## Phosphorylation changes between polychromatophilic and orthochromatic human erythroblasts (rows 1–338 of 677)

Erythroid cells grown from human CD34+ progenitors were sorted into late stages, and their phosphopeptides were enriched and measured. Orthochromatic erythroblasts, which have stopped dividing before enucleation, are compared with polychromatophilic erythroblasts. Overall phosphorylation declines during this late transition, possibly because many kinases are lost or phosphatase activity rises.

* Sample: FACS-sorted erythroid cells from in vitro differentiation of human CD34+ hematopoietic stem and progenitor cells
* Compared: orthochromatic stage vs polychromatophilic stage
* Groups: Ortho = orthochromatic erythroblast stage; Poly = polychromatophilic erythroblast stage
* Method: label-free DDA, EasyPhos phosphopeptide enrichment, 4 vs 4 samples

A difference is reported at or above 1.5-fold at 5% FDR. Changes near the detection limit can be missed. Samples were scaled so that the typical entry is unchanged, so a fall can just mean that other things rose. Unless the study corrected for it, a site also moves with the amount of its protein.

Of 8401 phosphorylation sites tested, 276 were higher and 401 lower in “Ortho” than in “Poly”.

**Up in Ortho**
Symbol	Site	Protein id	Fold	q
METTL3	S50	Q86U44	32x	0.0007
TMCC2	S464	O75069	29x	0.01
TMCC2/TMCC3	S438	O75069	20x	0.007
HMOX1	S229	P09601	18x	0.007
SPTA1	S261	P02549	18x	0.005
BNIP3L	S120	O60238	16x	0.005
PNP	S289	P00491	10x	0.02
H1-10	S2	Q92522	10x	0.03
NUMA1	S395	Q14980	8.1x	0.04
CCDC71L	T185	Q8N9Z2	7.6x	0.004
SLC14A1	S4	Q13336	7.6x	0.02
FAM114A2	S145	Q9NRY5	7.6x	0.007
ADD2	S62	P35612	7.6x	0.007
ADD2	T5	P35612	7.2x	0.03
ZFP36	S186	P26651	7.1x	0.02
EP300	S2309	Q09472	7.1x	0.006
SLC2A1	S490	P11166	6.9x	0.04
WNK1	S1978	Q9H4A3	6.7x	0.03
LPIN2	S106	Q92539	6.6x	0.05
RREB1	S1167	Q92766	6.5x	0.01
SPTA1	S1358	P02549	6.3x	0.05
PTK2B	T842	Q14289	6.2x	0.02
ABLIM1	S706	O14639	6.1x	0.02
UBE2O	S441	Q9C0C9	6x	0.03
LPIN2	S243	Q92539	5.9x	0.004
ATOSB	S337	Q7L5A3	5.8x	0.03
MAP2K2	S26	P36507	5.8x	0.02
GYPA	S130	P02724	5.7x	0.007
RAD23A	S357	P54725	5.7x	0.02
RB1CC1	S644	Q8TDY2	5.5x	0.02
MAST3	S921	O60307	5.5x	0.04
MKI67	S125	P46013	5.4x	0.03
PHLPP2	S1210	Q6ZVD8	5.4x	0.01
DSN1	S58	Q9H410	5.2x	0.03
NUP98	S608	P52948	5.2x	0.02
SLC2A1	T234	P11166	5.2x	0.04
EPB42	S690	P16452	5.1x	0.009
SRRM2	S1727	Q9UQ35	5.1x	0.03
ARHGEF18	S1299	Q6ZSZ5	5.1x	0.008
RAP1GAP	T522	P47736	5x	0.03
RAB3IP	S266	Q96QF0	5x	0.01
CDKN1B	S10	P46527	4.8x	0.03
RAD23A	S125	P54725	4.8x	0.02
CNOT2	S242	Q9NZN8	4.7x	0.02
MCM6	S762	Q14566	4.6x	0.04
FHDC1	S736	Q9C0D6	4.5x	0.03
FOXO3	S284	O43524	4.5x	0.008
FHDC1	S500	Q9C0D6	4.4x	0.04
HERC1	T2701	Q15751	4.4x	0.007
EPB41/ZDHHC11	S674	P11171	4.4x	0.04
SORBS1	S556	Q9BX66	4.4x	0.005
FHDC1	S660	Q9C0D6	4.4x	0.03
IMMT	S103	Q16891	4.4x	0.02
RB1CC1	S624	Q8TDY2	4.4x	0.008
FOXO3	S280	O43524	4.3x	0.03
ZFP36	S60	P26651	4.3x	0.03
RAPGEF2	S1225	Q9Y4G8	4.3x	0.04
RAP2C/RAP2B/RAP2A	S66	Q9Y3L5	4.3x	0.01
TUBA1C	T51	Q9BQE3	4.3x	0.03
BBC3	S10	Q9BXH1	4.3x	0.04
FHDC1	S664	Q9C0D6	4.2x	0.03
WWC3	T1033	Q9ULE0	4.2x	0.007
ANK1	T961	P16157	4.2x	0.02
AAK1	T674	Q2M2I8	4.2x	0.04
MDC1	T1157	Q14676	4.2x	0.03
RNF11	S14	Q9Y3C5	4.1x	0.02
PTK2B	S375	Q14289	4.1x	0.01
DMTN	S113	Q08495	4.1x	0.02
MARF1	S1571	Q9Y4F3	4x	0.01
MAST3	S39	O60307	4x	0.05
AAK1	S846	Q2M2I8	4x	0.04
TAB3	S5	Q8N5C8	4x	0.02
DMTN	S289	Q08495	4x	0.005
PGM2L1	S175	Q6PCE3	3.9x	0.05
MAST3	S348	O60307	3.9x	0.01
SLC2A4	S488	P14672	3.9x	0.005
BSDC1	S374	Q9NW68	3.8x	0.04
AGFG1	Y327	P52594	3.8x	0.02
RAP1GAP	S484	P47736	3.8x	0.02
IRS2	S388	Q9Y4H2	3.8x	0.008
GAPVD1	T762	Q14C86	3.7x	0.02
RAP1GAP	S499	P47736	3.7x	0.03
ANK1	S1428	P16157	3.7x	0.01
HERC1	S2710	Q15751	3.7x	0.007
SOX6	S466	P35712	3.7x	0.01
EIF4EBP1	S65	Q13541	3.7x	0.02
IRS2	S391	Q9Y4H2	3.7x	0.008
ULK1	S450	O75385	3.6x	0.03
TMEM233	S2	B4DJY2	3.6x	0.01
TAB3	S492	Q8N5C8	3.6x	0.01
KLC3	S466	Q6P597	3.6x	0.008
MPP1	T407	Q00013	3.6x	0.02
TCOF1	T173	Q13428	3.5x	0.04
UBE2O	S839	Q9C0C9	3.5x	0.005
TEX2	S196	Q8IWB9	3.5x	0.05
FRMD4A	S694	Q9P2Q2	3.5x	0.007
BSDC1	S92	Q9NW68	3.5x	0.04
AKAP13	S1929	Q12802	3.5x	0.02
TEX2	S802	Q8IWB9	3.5x	0.03
NR2C2	T352	P49116	3.4x	0.03
C2CD2L	T672	O14523	3.4x	0.02
DMTN	S26	Q08495	3.4x	0.03
SPTA1	S1284	P02549	3.4x	0.02
MARK3	S341	P27448	3.4x	0.04
HECTD4	S1107	Q9Y4D8	3.3x	0.007
ANK1	S759	P16157	3.3x	0.008
UBE4B	T27	O95155	3.3x	0.02
PI4K2A	S5	Q9BTU6	3.3x	0.01
CENPI	S284	Q92674	3.3x	0.04
RAPGEF2	S960	Q9Y4G8	3.3x	0.02
RAP1GAP	S515	P47736	3.3x	0.007
CCDC15	S14	Q0P6D6	3.3x	0.01
USP47	S910	Q96K76	3.3x	0.008
DNAJC6	T657	O75061	3.3x	0.04
GTPBP1	S12	O00178	3.3x	0.02
SP4	T774	Q02446	3.2x	0.04
NAGK	S76	Q9UJ70	3.2x	0.01
BNIP3L	S166	O60238	3.2x	0.05
EPB41	S542	P11171	3.2x	0.007
HNRNPM	S637	P52272	3.2x	0.03
UBE4B	S31	O95155	3.2x	0.02
MARF1	S760	Q9Y4F3	3.2x	0.02
SPTB	S1455	P11277	3.1x	0.02
FNBP1L	S295	Q5T0N5	3.1x	0.008
IRS2	S384	Q9Y4H2	3.1x	0.02
HDGFL2	S200	Q7Z4V5	3.1x	0.02
NEDD4L	S303	Q96PU5	3.1x	0.005
ZZEF1	S1518	O43149	3x	0.03
UBE4B	S23	O95155	3x	0.04
OSBP	S240	P22059	3x	0.02
KLC3	S497	Q6P597	3x	0.05
RGCC	S97	Q9H4X1	3x	0.04
PNPLA2	S428	Q96AD5	3x	0.02
TFE3	S560	P19532	2.9x	0.03
DMTN	S383	Q08495	2.9x	0.02
ATP2B1	S1155	P20020	2.9x	0.02
HS1BP3	S249	Q53T59	2.9x	0.03
MAF1	S75	Q9H063	2.9x	0.04
PTPN7	S110	P35236	2.9x	0.02
ATP7A	S1463	Q04656	2.9x	0.04
HECTD4	T2080	Q9Y4D8	2.9x	0.03
TMEM233	S7	B4DJY2	2.9x	0.02
RAPGEF2	S1080	Q9Y4G8	2.9x	0.03
PTMS	S5	P20962	2.8x	0.04
RNF19A	S631	Q9NV58	2.8x	0.02
FAM53C	S122	Q9NYF3	2.8x	0.02
AKAP13	S1932	Q12802	2.8x	0.02
EPN1	S454	Q9Y6I3	2.8x	0.04
ANK1	S794	P16157	2.8x	0.03
DMTN	S22	Q08495	2.8x	0.02
ULK1	S623	O75385	2.8x	0.02
GMPR	S345	P36959	2.8x	0.04
CD2AP	S458	Q9Y5K6	2.7x	0.04
UPF3B	T169	Q9BZI7	2.7x	0.02
HEMGN	S188	Q9BXL5	2.7x	0.05
AP2A1	T653	O95782	2.7x	0.03
GPBP1L1	S292	Q9HC44	2.7x	0.03
SOX6	S442	P35712	2.7x	0.03
RB1CC1	S243	Q8TDY2	2.7x	0.03
SP4	S770	Q02446	2.7x	0.03
PSMD1	T273	Q99460	2.7x	0.01
ZFAND5	S48	O76080	2.7x	0.02
MARF1	S1091	Q9Y4F3	2.7x	0.04
VCF1	S21	Q969W3	2.7x	0.02
SUMO2/SUMO4/SUMO3	S28	P61956	2.7x	0.03
ARHGEF12	S190	Q9NZN5	2.6x	0.04
ADD2	S672	P35612	2.6x	0.03
ZC3HAV1	S257	Q7Z2W4	2.6x	0.008
UBE4B	S101	O95155	2.6x	0.02

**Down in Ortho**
Symbol	Site	Accession	Fold	q
HSP90AA1	S263	P07900	16x	0.002
CENPA	T23	P49450	13x	0.009
RB1	S788	P06400	13x	0.005
NUSAP1	T314	Q9BXS6	12x	0.01
DTL	T516	Q9NZJ0	11x	0.04
CDC20	T106	Q12834	11x	0.003
GOLGA4	S78	Q13439	10x	0.02
CDC20	S41	Q12834	10x	0.005
SRRM2	S562 and/or S564 and/or S566	Q9UQ35	9.9x	0.04
C2orf49	T198	Q9BVC5	9.5x	0.005
MCM4	S120	P33991	9.1x	0.005
RB1	S795	P06400	8.8x	0.005
CDCA3	S209	Q99618	8.2x	0.002
CDCA3	S199	Q99618	8x	0.002
RB1	S807	P06400	8x	0.004
ZC3H13	S1208	Q5T200	8x	0.007
RB1	S811	P06400	8x	0.004
CHTF18	S73	Q8WVB6	7.8x	0.005
CDK16/CDK17	T175 and/or Y176	Q00536	7.8x	0.04
RBL1	S749 and/or S762	P28749	7.8x	0.002
CENPC	T130	Q03188	7.5x	0.02
PDS5B	T1370	Q9NTI5	7.4x	0.01
CDCA5	S107	Q96FF9	7.2x	0.03
RAD18	S99	Q9NS91	7.2x	0.02
CASP4	S83	P49662	7.1x	0.005
HMGCS1	S495	Q01581	7x	0.04
STK4	S410	Q13043	7x	0.03
RB1	T826	P06400	7x	0.005
C9orf40	S69	Q8IXQ3	6.9x	0.005
CDC20	T55 and/or T59	Q12834	6.9x	0.03
WDHD1	S387	O75717	6.8x	0.005
NPM1	T199	P06748	6.8x	0.01
RAD18	S103	Q9NS91	6.6x	0.01
MKI67	S1291	P46013	6.5x	0.02
CDCA3	S29	Q99618	6.5x	0.007
LIN54	S310	Q6MZP7	6.4x	0.002
RRM2	S20	P31350	6.4x	0.002
NOLC1	S643	Q14978	6.4x	0.05
MTA1	S576	Q13330	6.3x	0.002
SMARCC2	T308	Q8TAQ2	6.3x	0.009
UBAP2L	S467	Q14157	6.2x	0.02
RIF1	S2161	Q5UIP0	6.2x	0.003
CENPC	S177	Q03188	6.2x	0.01
OBI1	S210	Q5W0B1	6.1x	0.01
CEP43	S166	O95684	6.1x	0.03
ESCO2	S75	Q56NI9	6.1x	0.002
SGO1	S256	Q5FBB7	6.1x	0.002
LMNB1	S23	P20700	6x	0.003
RANBP2/RGPD4	S2280	P49792	6x	0.02
LMNA	S22	P02545	6x	0.007
CDCA5	T111	Q96FF9	6x	0.03
PICALM	T379	Q13492	5.9x	0.02
CEP131	S105	Q9UPN4	5.9x	0.01
CENPF	S1652	P49454	5.9x	0.009
NOP2	S732	P46087	5.9x	0.003
CDK1/CDK3/CDK2	Y15	P06493	5.8x	0.002
BRD7	S289	Q9NPI1	5.8x	0.008
LMNB1	T20	P20700	5.8x	0.004
LIN54	S314	Q6MZP7	5.8x	0.002
ORC2	T226	Q13416	5.7x	0.005
RIF1	T1980	Q5UIP0	5.7x	0.03
SGO1	S436	Q5FBB7	5.7x	0.01
RB1	T252	P06400	5.7x	0.005
NSD2	T110	O96028	5.7x	0.002
MCM4	S142	P33991	5.7x	0.05
CDK1/CDK3/CDK2	T14	P06493	5.7x	0.002
RGCC	S107	Q9H4X1	5.6x	0.004
OSBPL11	T27	Q9BXB4	5.6x	0.03
MCM4	S32	P33991	5.6x	0.03
NUCKS1	S181	Q9H1E3	5.6x	0.01
WEE1	S165	P30291	5.5x	0.03
RANBP2/RGPD4	S2276	P49792	5.5x	0.01
NASP	S497	P49321	5.5x	0.002
CDCA2	S470	Q69YH5	5.5x	0.002
TOP2A	S1393	P11388	5.5x	0.01
NOLC1	T610	Q14978	5.4x	0.008
NOLC1	T607	Q14978	5.4x	0.008
RSL1D1	S427	O76021	5.4x	0.05
XRCC1	S226	P18887	5.4x	0.05
RREB1	S42	Q92766	5.4x	0.03
MSL3	S367	Q8N5Y2	5.3x	0.02
CENPF	S1651	P49454	5.3x	0.005
RBL1	S1041	P28749	5.3x	0.01
BRIP1	S1237	Q9BX63	5.3x	0.02
RIF1	S1554	Q5UIP0	5.3x	0.02
CNOT2	S126	Q9NZN8	5.2x	0.02
CHAF1A	S255	Q13111	5.1x	0.03
RRP1B	S735	Q14684	5.1x	0.02
RBBP5	S497	Q15291	5x	0.01
LIG3	S210	P49916	5x	0.004
EI24	S330	O14681	5x	0.002
MORC2	S725	Q9Y6X9	5x	0.03
SLBP	S23	Q14493	5x	0.03
EI24	S326	O14681	5x	0.002
TTK	S821	P33981	4.9x	0.02
KIF22	S412	Q14807	4.9x	0.03
BUB1	S596	O43683	4.9x	0.03
NUSAP1	S352	Q9BXS6	4.9x	0.03
VRK3	S59	Q8IV63	4.9x	0.02
ANLN	S54	Q9NQW6	4.9x	0.002
ANKRD17	S2045	O75179	4.9x	0.01
ZFC3H1	S952	O60293	4.9x	0.01
TPR	S2048	P12270	4.8x	0.007
MCM2	S26	P49736	4.8x	0.02
NUP153	T699	P49790	4.8x	0.008
HMGXB4	S497	Q9UGU5	4.8x	0.002
CLSPN	S225	Q9HAW4	4.8x	0.004
HJURP	S486	Q8NCD3	4.8x	0.01
UFD1	S247	Q92890	4.8x	0.02
DLGAP5	S777	Q15398	4.7x	0.002
WRN	S1133	Q14191	4.7x	0.007
PPP4R2	S226	Q9NY27	4.7x	0.003
RALBP1	S34	Q15311	4.7x	0.03
RRP36	S73	Q96EU6	4.6x	0.008
MCM2	S5	P49736	4.6x	0.03
ZFC3H1	S949	O60293	4.6x	0.007
NDE1	S282	Q9NXR1	4.6x	0.02
ORC1	S273	Q13415	4.6x	0.002
CNOT3	S299	O75175	4.6x	0.008
LMNB2	S37	Q03252	4.6x	0.005
RIF1	S1542	Q5UIP0	4.5x	0.03
ZNF768	S125	Q9H5H4	4.5x	0.04
CLCN5	S58	P51795	4.5x	0.02
ECT2	T373	Q9H8V3	4.5x	0.008
PTPN2	S304	P17706	4.5x	0.008
SLBP	S20	Q14493	4.5x	0.03
LMNB2	T34	Q03252	4.5x	0.005
NOP58	S514	Q9Y2X3	4.5x	0.02
OBI1	S719	Q5W0B1	4.5x	0.006
ANLN	S323	Q9NQW6	4.5x	0.008
ANKHD1	S1679	Q8IWZ3	4.4x	0.008
LIN54	T280	Q6MZP7	4.4x	0.007
NUCKS1	T179	Q9H1E3	4.4x	0.02
ANKRD17	S2047	O75179	4.4x	0.05
ATF7IP	S474	Q6VMQ6	4.4x	0.005
PACS1	S495	Q6VY07	4.4x	0.01
MKI67	T1327	P46013	4.4x	0.02
STMN1	S16	P16949	4.3x	0.007
VRK3	S55	Q8IV63	4.3x	0.008
ADD2	S617	P35612	4.3x	0.005
FOXK1	S223	P85037	4.3x	0.05
FOXM1	S704	Q08050	4.3x	0.04
MTDH	S111	Q86UE4	4.3x	0.05
SOS1	S1167	Q07889	4.3x	0.03
RSL1D1	T423	O76021	4.3x	0.02
FOXK1	S213	P85037	4.3x	0.05
JADE1	S603	Q6IE81	4.2x	0.02
RRP1B	T728	Q14684	4.2x	0.01
MAPK1IP1L	S15	Q8NDC0	4.2x	0.03
PDS5B	S1369	Q9NTI5	4.2x	0.03
DTL	T508	Q9NZJ0	4.2x	0.03
MKI67	S1815	P46013	4.2x	0.01
GATAD2A	S340	Q86YP4	4.1x	0.03
MORC2	S730	Q9Y6X9	4.1x	0.04
NPM1	S254	P06748	4.1x	0.03
ORC1	T230	Q13415	4.1x	0.02
ANLN	S182	Q9NQW6	4.1x	0.007
LIG1	S76	P18858	4.1x	0.002
RANBP2	S21	P49792	4.1x	0.007
GTSE1	S599	Q9NYZ3	4x	0.02
MKI67	S357	P46013	4x	0.02
SRFBP1	S203	Q8NEF9	4x	0.008
ANLN	T194	Q9NQW6	4x	0.003
TPD52L2	S12	O43399	4x	0.01
CDCA5	S79	Q96FF9	4x	0.02
RSF1	S397	Q96T23	4x	0.02
CEP295	S654	Q9C0D2	4x	0.01
MKI67	S584	P46013	4x	0.002
DNMT1	S127	P26358	3.9x	0.004

Many sites on mitotic and replication proteins fall, including several on the retinoblastoma protein, CDC20, CENPA and MCM4, matching the exit from the cell cycle. Sites on erythroid membrane and membrane-skeleton proteins such as alpha-spectrin, beta-adducin and glycophorin A rise, as does one on the mitophagy receptor BNIP3L. Many of these shifts probably follow changes in the amounts of the proteins themselves.